== Escherichia coli waaQ Lipopolysaccharide heptosyltransferase 3 ==

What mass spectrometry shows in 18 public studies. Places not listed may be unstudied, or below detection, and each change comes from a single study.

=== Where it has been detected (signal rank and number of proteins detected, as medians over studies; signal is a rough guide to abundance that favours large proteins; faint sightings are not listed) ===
cultured cells (Escherichia coli with Escherichia virus T7) — #1100 of 2700 (1 study)
cultured cells — #1200 of 2500 (11 studies, middle half 1100 to 1500)
biofilm — #1300 of 2600 (1 study)

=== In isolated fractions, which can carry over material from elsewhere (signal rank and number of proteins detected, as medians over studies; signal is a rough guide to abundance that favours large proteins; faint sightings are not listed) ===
cultured cells, membrane vesicles, gradient fraction 3 — #180 of 1600 (1 study)
cultured cells, membrane vesicles, gradient fraction 4 — #210 of 2000 (1 study)
cultured cells, membrane vesicles, gradient fraction 2 — #140 of 760 (1 study)
cultured cells, membrane vesicles, gradient fraction 5 — #300 of 2000 (1 study)
cultured cells, membrane vesicles, gradient fraction 6 — #370 of 2000 (1 study)
cultured cells, membranes — #450 of 2000 (1 study)
cultured cells, membrane vesicles, gradient fraction 7 — #490 of 2000 (1 study)
cultured cells, membrane vesicles, gradient fraction 11 — #540 of 1900 (1 study)

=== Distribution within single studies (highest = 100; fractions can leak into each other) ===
fractions of cultured cells: membrane vesicles, gradient fraction 4 100, membrane vesicles, gradient fraction 3 100, membrane vesicles, gradient fraction 2 79, membrane vesicles, gradient fraction 5 72, down to membrane vesicles 26

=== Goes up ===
Escherichia coli W3110 Δrha cells carrying a rhamnose-inducible expression vector, grown in LB; periplasmic hGH production (Hbp signal peptide) vs empty vector: quantified only in Hbp-hGH (n=3)
Escherichia coli K-12 cells growing in LB; 90 min outgrowth vs stationary phase (0 min): 12-fold (n=2)
Escherichia coli K-12 MG1655 cultures; 5x rnpA49 amplification vs rnpA49 parent, both at 30 C: 1.5-fold (n=2)
Escherichia coli K-12 MG1655 cultures; 5x rnpA49 amplification vs rnpA49 parent, both at 40 C: 1.4-fold (n=2)

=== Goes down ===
Escherichia coli K-12 cells; norvaline added vs no addition, editing-deficient IleRS with clpB deletion: 1.7-fold (n=4)